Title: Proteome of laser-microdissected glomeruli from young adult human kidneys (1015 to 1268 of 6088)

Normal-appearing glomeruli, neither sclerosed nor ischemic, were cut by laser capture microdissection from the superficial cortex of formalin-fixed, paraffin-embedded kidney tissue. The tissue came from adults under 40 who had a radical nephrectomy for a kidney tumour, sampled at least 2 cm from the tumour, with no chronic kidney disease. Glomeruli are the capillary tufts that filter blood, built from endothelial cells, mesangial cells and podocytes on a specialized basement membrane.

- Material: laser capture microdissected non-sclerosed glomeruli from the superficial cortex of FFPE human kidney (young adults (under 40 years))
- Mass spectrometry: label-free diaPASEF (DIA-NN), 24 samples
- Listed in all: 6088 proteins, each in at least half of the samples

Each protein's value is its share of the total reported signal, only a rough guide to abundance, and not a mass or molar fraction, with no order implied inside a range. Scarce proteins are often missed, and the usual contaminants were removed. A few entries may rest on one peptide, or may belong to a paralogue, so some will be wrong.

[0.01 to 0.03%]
- ABAT
- ACADSB
- ACLY
- ACSF2
- ALAD
- ALDH3A2
- ALYREF
- APOC1
- APOC3
- APPL1
- ARCN1
- ARHGEF12
- ATOX1
- ATP2A2
- ATP5PB
- ATP6V0A1
- ATP6V1G1
- BANF1
- BGN
- BSG
- C1QB
- C6
- C8G
- CAPG
- CAVIN1
- CCT5
- CD2AP
- CDH5
- CDV3
- CFHR5
- CHDH
- CHMP4B
- CNP
- COASY
- COL12A1
- COPB1
- COPG1
- CPNE1
- CPQ
- CSE1L
- CTSC
- CYB5B
- DAB2
- DBI
- DCN
- DCTN1
- DDX6
- DES
- DHRS7
- DHX15
- DMGDH
- DPYS
- DSP
- DUSP23
- DUSP3
- DYNC1I2
- DYNC1LI2
- DYNLL2
- ECI1
- EFHD1
- EGLN3
- EHHADH
- EIF1AY
- EIF3A
- EIF3D
- EIF3K
- EIF4H
- ENDOD1
- EPS15L1
- EPS8L2
- ERP44
- ETF1
- F12
- FAM120A
- FARP1
- FBL
- FERMT3
- FKBP3
- FYN
- G6PD
- GART
- GAS2
- GCA
- GDI1
- GLYAT
- GMDS
- GMFB
- GMPR2
- GNAI3
- GNAQ
- GRB2
- GSTT1
- HARS1
- HIBADH
- HNRNPF
- HNRNPR
- HNRNPUL2
- HOGA1
- HPD
- HSD17B8
- HSDL2
- HSPA4
- HSPB8
- HTRA1
- HYOU1
- IGHA2
- IGHV3-23
- IGHV4-61
- IGKV4-1
- ITGA6
- ITGA8
- ITGB3
- KANK2
- KBTBD11
- KHDRBS1
- KTN1
- LAMB1
- LAMTOR1
- LEMD2
- LIMA1
- LIMS2
- LMAN1
- LMAN2
- LPA
- LRP2
- LRPPRC
- LTA4H
- MAOA
- MAP1B
- MCTS1
- MPST
- MTCH2
- NAPA
- NCKAP1
- NDRG1
- NDUFA13
- NDUFA2
- NDUFA9
- NDUFB10
- NDUFB9
- NDUFC2
- NDUFS2
- NEDD4L
- NEDD8
- NIBAN2
- NIPSNAP1
- NIT1
- NRIP2
- NUCB1
- PAK1
- PALM2AKAP2
- PAWR
- PDCD10
- PDCD6
- PDHB
- PDIA4
- PDXK
- PDZK1IP1
- PFDN2
- PGRMC2
- PLCG2
- PLP2
- PNP
- PNPO
- PPM1F
- PPP1CA
- PPP1R7
- PRAF2
- PRKAA1
- PRKCSH
- PRTN3
- PSMC2
- PSMC5
- PSMD11
- PSMD13
- PSMD2
- PSMD9
- PSME2
- PTPA
- QARS1
- QKI
- RAB21
- RAB2A
- RAB8A
- RABL6
- RAD23A
- RALB
- RBBP4
- RIPOR1
- RO60
- ROCK2
- RPL17
- RPL23A
- RPL24
- RPL30
- RPL35A
- RPL5
- RPN2
- RPS23
- RUVBL1
- RUVBL2
- S100A13
- SDHA
- SEC11A
- SEPTIN8
- SERPIND1
- SFXN3
- SHMT2
- SKP1
- SLC25A11
- SLC25A13
- SLC25A20
- SLC25A6
- SLC2A1
- SNRNP70
- SNX1
- SNX5
- SOD3
- SORBS1
- STT3A
- STT3B
- STXBP1
- SUB1
- SUCLG1
- SUGT1
- TANC2
- TARS1
- TBCB
- THEM6
- THRAP3
- TMOD2
- TMX4
- TOLLIP
- TOR1AIP1
- TRAP1
- TRAPPC3
- TRIOBP
- TRIP6
- TWF1
- TXN
- U2AF2
- UBA2
- UBE2I
- UBE2M
- UFC1
- UPF1
- UQCRB
- USO1
- USP14
- VARS1
- VASP
- VPS29
- XPO1
- YBX1